Arabidopsis thaliana GRXS17 (Monothiol glutaredoxin-S17)

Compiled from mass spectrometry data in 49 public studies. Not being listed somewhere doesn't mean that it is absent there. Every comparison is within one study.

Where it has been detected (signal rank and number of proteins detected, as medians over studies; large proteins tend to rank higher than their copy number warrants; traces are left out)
leaf trichomes [#320 of 940 (1 study)]
mature pollen [#1000 of 3700 (1 study)]
leaf epidermis (Arabidopsis thaliana with Fusarium graminearum) [#1000 of 3600 (1 study)]
leaf epidermis [#1100 of 3700 (1 study)]
seed [#2000 of 7800 (1 study)]
root [#1900 of 6600 (5 studies, 240 to 3400)]
seedling [#1500 of 4200 (16 studies, middle half 1400 to 1800)]
cell suspension culture [#1700 of 4800 (1 study)]
cultured cells [#1800 of 5100 (2 studies, 1500 to 2200)]
leaf [#1400 of 2900 (10 studies, middle half 1000 to 1600)]
whole plant [#1900 of 4600 (5 studies, 1100 to 2900)]
shoot [#1900 of 4400 (5 studies, 310 to 2700)]
rosette [#2200 of 3800 (3 studies, 1300 to 2800)]

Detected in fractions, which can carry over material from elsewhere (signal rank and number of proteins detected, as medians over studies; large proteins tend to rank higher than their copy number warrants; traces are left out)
cell suspension culture, soluble fraction [#1200 of 6000 (1 study)]
seed, polysomes [#1600 of 5300 (1 study)]

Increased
Cvi-0 vs Col-0, imbibed seeds, polysomal fraction — seeds of Arabidopsis thaliana accession Cvi-0 vs seeds of Arabidopsis thaliana accession Col-0 — 3× (n=3)

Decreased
cold (5 °C, 7 days) in the dark vs 20 °C at standard light, both with dexamethasone — leaves of hydroponically grown Arabidopsis thaliana plants carrying dexamethasone-inducible HvCKX2 (DEX:CKX) — 2.5×

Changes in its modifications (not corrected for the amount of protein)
K137 ubiquitination (K-ε-GG) (Q9ZPH2): dexamethasone (10 µM, 6 h, VND7 induction) vs mock, in VND7-VP16-GR line — 10-day-old Arabidopsis thaliana seedlings — 1.9× lower (n=4)
K154 ubiquitination (K-ε-GG) (Q9ZPH2): dexamethasone (10 µM, 6 h, VND7 induction) vs mock, in VND7-VP16-GR line — 10-day-old Arabidopsis thaliana seedlings — 2.3× lower (n=4)